Protein composition of undepleted human blood serum from healthy controls [1-199 of 398]

Serum from healthy individuals, recruited as age-matched controls for a study of hypermobile Ehlers-Danlos syndrome, was digested without depleting abundant proteins. It was analysed by label-free data-independent acquisition mass spectrometry. Because nothing was depleted, the classical high-abundance plasma proteins dominate the signal, and low-abundance tissue-leakage proteins are only barely reached.

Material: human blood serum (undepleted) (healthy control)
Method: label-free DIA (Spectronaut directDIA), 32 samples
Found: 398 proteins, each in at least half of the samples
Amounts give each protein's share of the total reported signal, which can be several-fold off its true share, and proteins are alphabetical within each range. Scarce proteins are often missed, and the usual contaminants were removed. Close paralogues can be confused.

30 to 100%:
ALB.

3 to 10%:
A2M; APOA1; C3; HP; SERPINA1; TF.

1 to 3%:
APOA2; APOH; HPX; IGHA1; IGHM; KNG1.

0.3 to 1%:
A1BG; AHSG; AMBP; APCS; APOA4; APOB; APOE; AZGP1; C1QC; C4BPA; CFB; CFH; CLU; CP; F2; GC; IGHG2; ITIH1; ITIH2; ITIH4; PLG; PPBP; SERPINA3; SERPIND1.
SERPING1; VTN.

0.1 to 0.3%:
AFM; APOC2; APOC3; C1QB; C5; C6; C8A; C9; CD5L; CENPE; CFI; CPN2; FCN3; FGA; GSN; HRG; IGHG3; IGHG4; IGHV3-49; IGHV3-7.
IGKC; IGKV3-20; IGKV4-1; JCHAIN; KLKB1; LRG1; LTF; ORM1; PROS1; RBP4; SERPINA4; SERPINC1.

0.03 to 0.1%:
AGT; APOL1; APOM; ATRN; C1QA; C1R; C1S; C2; C4B; C7; C8B; C8G; CPB2; CPN1; F12; F9; FBLN1; FN1; GPX3; HABP2; IGF2; IGFALS; IGHV3-13; IGHV3-35; IGHV3-38; IGHV3-64D; IGHV3-74; IGHV6-1; IGLV3-19.
IGLV8-61; ITIH3; LBP; LPA; LUM; ORM2; P0DOX2 (Immunoglobulin alpha-2 heavy chain); P0DOX3 (Immunoglobulin delta heavy chain); P0DOX5 (Immunoglobulin gamma-1 heavy chain); PF4; PGLYRP2; PON1; PZP; SAA4; SERPINA6; SERPINA7; SERPINF1; SERPINF2; THBS1.

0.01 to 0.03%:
APOC1; APOD; ARHGAP35; BCHE; BTD; C4A; C4BPB; CFHR1; CFHR2; CFHR4; CFP; CLEC3B; CNDP1; ECM1; F10; F11; F13B; F5; FETUB; GPLD1.
HBD; HGFAC; HPR; IGFBP3; IGHV1-69; IGHV3-43; IGHV3-64; IGHV3-72; IGHV5-10-1; IGHV5-51; IGLV1-51; IGLV3-21; IGLV9-49; LCAT; LGALS3BP; MASP2; P0DOX6 (Immunoglobulin mu heavy chain); P0DOX7 (Immunoglobulin kappa light chain); PLTP; PON3.
PROZ; SAA1; SELENOP; SELL; SERPINA10; SERPINA5; SHBG; SPP2; SRGN.

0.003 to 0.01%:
APMAP; APOC4; C1RL; CA1; CD14; CD44; CDH5; CFD; CRTAC1; CST3; EFEMP1; FCN2.
GP1BA; GP5; IGHV1-2; IGHV1-3; IGHV2-26; IGHV3-15; IGHV3-38-3; IGHV4-28; IGHV4-4; IGLL1; LYZ; MASP1.
MST1; PCYOX1; PRDX6; PRG4; PROC; ST3GAL6; VASN.

The top of the list is the textbook serum proteome: albumin, alpha-1-antitrypsin, transferrin, haptoglobin, apolipoprotein A-I, alpha-2-macroglobulin and complement C3, followed by immunoglobulins and coagulation factors. Cellular proteins such as talin-1 and neutrophil elastase appear only at trace levels, most likely released from platelets and leukocytes during clotting.